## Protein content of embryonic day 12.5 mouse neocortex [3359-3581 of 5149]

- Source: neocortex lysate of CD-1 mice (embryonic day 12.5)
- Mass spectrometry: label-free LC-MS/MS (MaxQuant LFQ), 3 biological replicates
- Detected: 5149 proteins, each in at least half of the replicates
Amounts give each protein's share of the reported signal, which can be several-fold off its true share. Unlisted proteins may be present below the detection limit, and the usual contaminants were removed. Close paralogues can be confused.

rank,symbol,protein,share (ppm),seen in
3359,LRWD1,Leucine-rich repeat and WD repeat-containing protein 1,20,3/3
3360,Cnot4,CCR4-NOT transcription complex subunit 4,20,3/3
3361,Specc1,Cytospin-B,20,3/3
3362,Smap2,Stromal membrane-associated protein 2,20,3/3
3363,Brd2,Bromodomain-containing protein 2,20,3/3
3364,Pcp4,Calmodulin regulator protein PCP4,20,3/3
3365,Adgrl1,Adhesion G protein-coupled receptor L1,20,3/3
3366,Apmap,Adipocyte plasma membrane-associated protein,20,3/3
3367,Lrp8,Low-density lipoprotein receptor-related protein 8,20,3/3
3368,Bgn,Biglycan,20,3/3
3369,Taf4,TATA-box binding protein associated factor 4,20,3/3
3370,Asap2,"Arf-GAP with SH3 domain, ANK repeat and PH domain-containing protein 2",20,3/3
3371,Ahdc1,Transcription factor Gibbin,19,3/3
3372,Scoc,Short coiled-coil protein,19,3/3
3373,Dnajc17,DnaJ homolog subfamily C member 17,19,3/3
3374,Plcl2,Inactive phospholipase C-like protein 2,19,3/3
3375,Bcl2l1,Bcl-2-like protein 1,19,3/3
3376,Cap2,Adenylyl cyclase-associated protein 2,19,3/3
3377,Serpinf2,Alpha-2-antiplasmin,19,3/3
3378,Acss2,"Acetyl-coenzyme A synthetase, cytoplasmic",19,3/3
3379,Nrp1,Neuropilin-1,19,3/3
3380,Epn2,Epsin 2,19,3/3
3381,Dhcr7,7-dehydrocholesterol reductase,19,3/3
3382,Kif23,Kinesin-like protein KIF23,19,3/3
3383,Cert1,Ceramide transfer protein,19,3/3
3384,Nemf,Ribosome quality control complex subunit NEMF,19,3/3
3385,Sfswap,"Splicing factor, suppressor of white-apricot homolog",19,3/3
3386,Stambp,STAM-binding protein,19,3/3
3387,Pex14,Peroxisomal membrane protein PEX14,19,3/3
3388,Mff,Mitochondrial fission factor,19,3/3
3389,Ftsj1,tRNA (cytidine(32)/guanosine(34)-2'-O)-methyltransferase,19,3/3
3390,Nucb2,Nucleobindin-2,19,3/3
3391,Trmt5,tRNA (guanine(37)-N(1))-methyltransferase,19,3/3
3392,Nanp,N-acylneuraminate-9-phosphatase,19,3/3
3393,Rsbn1,Lysine-specific demethylase 9,19,3/3
3394,Kif3a,Kinesin-like protein KIF3A,19,3/3
3395,Rcl1,RNA 3'-terminal phosphate cyclase-like protein,19,3/3
3396,Ptcd3,Small ribosomal subunit protein mS39,19,3/3
3397,Tex30,Testis-expressed protein 30,19,3/3
3398,Khdrbs2,"KH domain-containing, RNA-binding, signal transduction-associated protein 2",19,3/3
3399,Syn1,Synapsin-1,19,3/3
3400,Rabep2,Rab GTPase-binding effector protein 2,19,3/3
3401,Pitpnc1,Cytoplasmic phosphatidylinositol transfer protein 1,19,3/3
3402,Polr3b,DNA-directed RNA polymerase III subunit RPC2,19,3/3
3403,Lnpep,Leucyl-cystinyl aminopeptidase,19,3/3
3404,Aaas,Aladin,19,3/3
3405,Arx,Homeobox protein ARX,19,3/3
3406,Cog3,Conserved oligomeric Golgi complex subunit 3,19,3/3
3407,Mfn1,Mitofusin-1,19,3/3
3408,Kat7,Histone acetyltransferase KAT7,19,3/3
3409,Acadl,"Long-chain specific acyl-CoA dehydrogenase, mitochondrial",19,3/3
3410,Acp2,Lysosomal acid phosphatase,19,3/3
3411,Ndufb6,NADH dehydrogenase [ubiquinone] 1 beta subcomplex subunit 6,19,3/3
3412,Spag9,C-Jun-amino-terminal kinase-interacting protein 4,19,3/3
3413,Sccpdh,Saccharopine dehydrogenase-like oxidoreductase,19,3/3
3414,Gsk3a,Glycogen synthase kinase-3 alpha,19,3/3
3415,Dhx32,Putative pre-mRNA-splicing factor ATP-dependent RNA helicase DHX32,19,3/3
3416,Pip4k2c,Phosphatidylinositol 5-phosphate 4-kinase type-2 gamma,19,3/3
3417,Rsl1d1,Ribosomal L1 domain-containing protein 1,19,3/3
3418,Znf609,Zinc finger protein 609,19,3/3
3419,Trappc4,Trafficking protein particle complex subunit 4,19,3/3
3420,Glrx,Glutaredoxin-1,19,3/3
3421,Arl8b,ADP-ribosylation factor-like protein 8B,19,3/3
3422,Gosr2,Golgi SNAP receptor complex member 2,19,3/3
3423,Armcx4,"Armadillo repeat containing, X-linked 4",19,3/3
3424,Ctu2,Cytoplasmic tRNA 2-thiolation protein 2,19,3/3
3425,Snapin,SNARE-associated protein Snapin,19,3/3
3426,Gys1,"Glycogen [starch] synthase, muscle",19,3/3
3427,Mlh1,DNA mismatch repair protein Mlh1,19,3/3
3428,Pms1,"PMS1 homolog 1, mismatch repair system component",19,3/3
3429,Sfxn3,Sideroflexin-3,19,3/3
3430,Sh3gl2,Endophilin-A1,19,3/3
3431,Ubr1,E3 ubiquitin-protein ligase UBR1,19,3/3
3432,Pip5k1c,Phosphatidylinositol 4-phosphate 5-kinase type-1 gamma,19,3/3
3433,Ptgr1,Prostaglandin reductase 1,19,3/3
3434,Tbl2,Transducin beta-like protein 2,19,3/3
3435,Mtss1,Protein MTSS 1,19,3/3
3436,Taf5l,TAF5-like RNA polymerase II p300/CBP-associated factor-associated factor 65 kDa subunit 5L,19,3/3
3437,Mrps28,Small ribosomal subunit protein bS1m,19,3/3
3438,Septin8,Septin-8,19,3/3
3439,Akap1,"A-kinase anchor protein 1, mitochondrial",19,3/3
3440,Setd1a,Histone-lysine N-methyltransferase SETD1A,19,3/3
3441,Wdr44,WD repeat-containing protein 44,19,3/3
3442,Mnat1,CDK-activating kinase assembly factor MAT1,19,3/3
3443,Mphosph8,M-phase phosphoprotein 8,19,3/3
3444,Cdk19,Cyclin-dependent kinase 19,19,3/3
3445,Ppie,Peptidyl-prolyl cis-trans isomerase E,18,3/3
3446,Mrps22,Small ribosomal subunit protein mS22,18,3/3
3447,Myo6,Unconventional myosin-VI,18,3/3
3448,Med11,Mediator of RNA polymerase II transcription subunit 11,18,3/3
3449,Urb2,URB2 ribosome biogenesis 2 homolog (S. cerevisiae),18,3/3
3450,Osbpl11,Oxysterol-binding protein-related protein 11,18,3/3
3451,Ncoa2,Nuclear receptor coactivator 2,18,3/3
3452,Cdkn2aipnl,CDKN2AIP N-terminal-like protein,18,3/3
3453,Bms1,"BMS1 homolog, ribosome assembly protein (Yeast)",18,3/3
3454,Rmnd5a,E3 ubiquitin-protein ligase RMND5A,18,3/3
3455,Pak3,Serine/threonine-protein kinase PAK 3,18,3/3
3456,Rras2,Ras-related protein R-Ras2,18,3/3
3457,Yme1l1,ATP-dependent zinc metalloprotease YME1L1,18,2/3
3458,Sox9,Transcription factor SOX-9,18,3/3
3459,Samd4b,Protein Smaug homolog 2,18,3/3
3460,Erbin,Erbin,18,3/3
3461,Gstz1,Maleylacetoacetate isomerase,18,3/3
3462,Cttnbp2,Cortactin-binding protein 2,18,3/3
3463,Rilpl1,RILP-like protein 1,18,3/3
3464,Gng10,Guanine nucleotide-binding protein G(I)/G(S)/G(O) subunit gamma-10,18,3/3
3465,Pcnt,Pericentrin,18,3/3
3466,Epb41l1,Band 4.1-like protein 1,18,3/3
3467,Pcbp3,Poly(rC)-binding protein 3,18,3/3
3468,Slc4a7,Sodium bicarbonate cotransporter 3,18,3/3
3469,Tns3,Tensin-3,18,3/3
3470,Taco1,Translational activator of cytochrome c oxidase 1,18,2/3
3471,Pld3,5'-3' exonuclease PLD3,18,3/3
3472,Ubr3,E3 ubiquitin-protein ligase UBR3,18,3/3
3473,Slc27a4,Long-chain fatty acid transport protein 4,18,3/3
3474,Dctd,Deoxycytidylate deaminase,18,3/3
3475,Dbr1,Lariat debranching enzyme,18,3/3
3476,Itpk1,Inositol-tetrakisphosphate 1-kinase,18,3/3
3477,Mrpl49,Large ribosomal subunit protein mL49,18,3/3
3478,Mturn,Maturin,18,3/3
3479,Imp3,U3 small nucleolar ribonucleoprotein protein IMP3,18,3/3
3480,Sde2,Splicing regulator SDE2,18,3/3
3481,Mettl16,RNA N(6)-adenosine-methyltransferase METTL16,18,3/3
3482,Sin3b,Paired amphipathic helix protein Sin3b,18,3/3
3483,Nup42,Nucleoporin NUP42,18,3/3
3484,Ppp2r5c,Serine/threonine-protein phosphatase 2A 56 kDa regulatory subunit gamma isoform,18,3/3
3485,Scaper,S phase cyclin A-associated protein in the ER,18,3/3
3486,Dennd4c,DENN domain-containing protein 4C,18,3/3
3487,Os9,Protein OS-9,18,3/3
3488,Wdr90,WD repeat-containing protein 90,18,2/3
3489,Mib1,E3 ubiquitin-protein ligase MIB1,18,3/3
3490,Fbxl20,F-box/LRR-repeat protein 20,18,3/3
3491,Pclaf,PCNA-associated factor,18,3/3
3492,Angel2,Protein angel homolog 2,18,3/3
3493,Fam193a,Protein FAM193A,18,3/3
3494,Mcm3ap,Germinal-center associated nuclear protein,18,3/3
3495,Cyb5r4,Cytochrome b5 reductase 4,18,3/3
3496,Dcp1a,mRNA-decapping enzyme 1A,18,3/3
3497,Iqcb1,IQ calmodulin-binding motif-containing protein 1,18,3/3
3498,Cyp20a1,Cytochrome P450 20A1,18,3/3
3499,Hs2st1,Heparan sulfate 2-O-sulfotransferase 1,18,3/3
3500,Tp53rkb,EKC/KEOPS complex subunit Tp53rkb,18,3/3
3501,Cd2ap,CD2-associated protein,18,3/3
3502,Rab31,Ras-related protein Rab-31,18,3/3
3503,Ddx24,ATP-dependent RNA helicase DDX24,18,3/3
3504,Rere,Arginine-glutamic acid dipeptide repeats protein,18,2/3
3505,Cers6,Ceramide synthase 6,18,3/3
3506,Hexim1,Protein HEXIM1,18,3/3
3507,Yap1,Transcriptional coactivator YAP1,18,3/3
3508,Bcl9,B-cell CLL/lymphoma 9 protein,18,3/3
3509,Ppp1r1a,Protein phosphatase 1 regulatory subunit 1A,18,3/3
3510,Faim,Fas apoptotic inhibitory molecule 1,18,3/3
3511,Nek7,Serine/threonine-protein kinase Nek7,18,2/3
3512,Orc4,Origin recognition complex subunit 4,18,3/3
3513,Oxa1l,Mitochondrial inner membrane protein OXA1L,18,3/3
3514,Ccdc9,Coiled-coil domain-containing protein 9,18,3/3
3515,Cnpy3,Protein canopy homolog 3,18,3/3
3516,Sdf2l1,Stromal cell-derived factor 2-like protein 1,18,3/3
3517,Poglut2,Protein O-glucosyltransferase 2,18,3/3
3518,Skp2,S-phase kinase-associated protein 2,18,3/3
3519,Rab5c,Ras-related protein Rab-5C,18,3/3
3520,Mettl13,eEF1A lysine and N-terminal methyltransferase,18,3/3
3521,Pi4k2a,Phosphatidylinositol 4-kinase type 2-alpha,18,3/3
3522,Gpalpp1,GPALPP motifs-containing protein 1,18,3/3
3523,Mtnd5,NADH-ubiquinone oxidoreductase chain 5,18,3/3
3524,Mecr,"Enoyl-[acyl-carrier-protein] reductase, mitochondrial",18,3/3
3525,Pex3,Peroxisomal biogenesis factor 3,18,3/3
3526,Pik3r2,Phosphatidylinositol 3-kinase regulatory subunit beta,18,3/3
3527,Efnb3,Ephrin-B3,17,2/3
3528,Smad3,Mothers against decapentaplegic homolog 3,17,3/3
3529,Rpp40,Ribonuclease P protein subunit p40,17,3/3
3530,Ralgapb,Ral GTPase-activating protein subunit beta,17,3/3
3531,Ppfia3,Liprin-alpha-3,17,3/3
3532,Prps2,Ribose-phosphate pyrophosphokinase 2,17,3/3
3533,Sparc,SPARC,17,3/3
3534,Ncapg2,Condensin-2 complex subunit G2,17,3/3
3535,Tmed2,Transmembrane emp24 domain-containing protein 2,17,3/3
3536,Lrrfip2,Leucine-rich repeat flightless-interacting protein 2,17,3/3
3537,Fga,Fibrinogen alpha chain,17,3/3
3538,Phldb1,Pleckstrin homology-like domain family B member 1,17,3/3
3539,Dennd10,DENN domain-containing protein 10,17,3/3
3540,Kdm4b,Lysine-specific demethylase 4B,17,3/3
3541,Cog6,Conserved oligomeric Golgi complex subunit 6,17,3/3
3542,Marf1,Meiosis regulator and mRNA stability factor 1,17,3/3
3543,Gstm7,Glutathione S-transferase Mu 7,17,3/3
3544,Ufsp2,Ufm1-specific protease 2,17,3/3
3545,Wipi2,WD repeat domain phosphoinositide-interacting protein 2,17,3/3
3546,Leng8,Leukocyte receptor cluster member 8 homolog,17,3/3
3547,Arih2,E3 ubiquitin-protein ligase ARIH2,17,3/3
3548,Frmd4a,FERM domain-containing protein 4A,17,3/3
3549,Atr,Serine/threonine-protein kinase ATR,17,3/3
3550,Exosc1,Exosome complex component CSL4,17,2/3
3551,Dennd5b,DENN domain-containing protein 5B,17,3/3
3552,Mrgbp,MRG/MORF4L-binding protein,17,3/3
3553,Shtn1,Shootin-1,17,3/3
3554,Epn1,Epsin-1,17,3/3
3555,Prpf40b,Pre-mRNA-processing factor 40 homolog B,17,3/3
3556,Tuba4a,Tubulin alpha-4A chain,17,3/3
3557,Nt5c3a,Cytosolic 5'-nucleotidase 3A,17,3/3
3558,Parg,Poly(ADP-ribose) glycohydrolase,17,3/3
3559,Evl,Ena/VASP-like protein,17,3/3
3560,Ssna1,Microtubule nucleation factor SSNA1,17,3/3
3561,Sgtb,Small glutamine-rich tetratricopeptide repeat-containing protein beta,17,3/3
3562,Bckdhb,"2-oxoisovalerate dehydrogenase subunit beta, mitochondrial",17,3/3
3563,Sun2,SUN domain-containing protein 2,17,3/3
3564,Thtpa,Thiamine-triphosphatase,17,3/3
3565,Srek1,Splicing regulatory glutamine/lysine-rich protein 1,17,3/3
3566,Prcc,Papillary Renal Cell carcinoma (Translocation-associated),17,3/3
3567,Tubgcp4,Gamma-tubulin complex component 4,17,3/3
3568,Commd4,COMM domain-containing protein 4,17,3/3
3569,Arf2,ADP-ribosylation factor 2,17,3/3
3570,Tbc1d4,TBC1 domain family member 4,17,3/3
3571,Rer1,Protein RER1,17,3/3
3572,Mzt2,Mitotic-spindle organizing protein 2,17,3/3
3573,Atad1,Outer mitochondrial transmembrane helix translocase,17,3/3
3574,Ncapd3,Condensin-2 complex subunit D3,17,3/3
3575,Qtrt2,Queuine tRNA-ribosyltransferase accessory subunit 2,17,3/3
3576,Fam168a,Protein FAM168A,17,3/3
3577,Mmut,"Methylmalonyl-CoA mutase, mitochondrial",17,3/3
3578,Mtmr3,"Phosphatidylinositol-3,5-bisphosphate 3-phosphatase MTMR3",17,3/3
3579,Hspa12b,Heat shock 70 kDa protein 12B,17,3/3
3580,Prkce,Protein kinase C epsilon type,17,3/3
3581,Rrp9,U3 small nucleolar RNA-interacting protein 2,17,3/3